## STX12 – Syntaxin 12 in Equus caballus

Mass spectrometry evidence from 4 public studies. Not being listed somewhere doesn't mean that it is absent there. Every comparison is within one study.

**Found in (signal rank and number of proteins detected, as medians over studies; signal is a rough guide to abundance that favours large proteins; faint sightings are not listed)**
  myofibroblasts | rank 1500 of 3200 (1 study)
  superficial digital flexor tendon | rank 1800 of 4600 (1 study)
  deep digital flexor tendon | rank 2000 of 3900 (1 study)
  common digital extensor tendon | rank 2000 of 3800 (1 study)
  articular cartilage | rank 2100 of 3000 (1 study)
  left atrium | rank 2800 of 4500 (1 study)
  right atrium | rank 2900 of 4800 (1 study)
  right ventricle | rank 2800 of 4600 (1 study)
  left ventricle | rank 2900 of 4500 (1 study)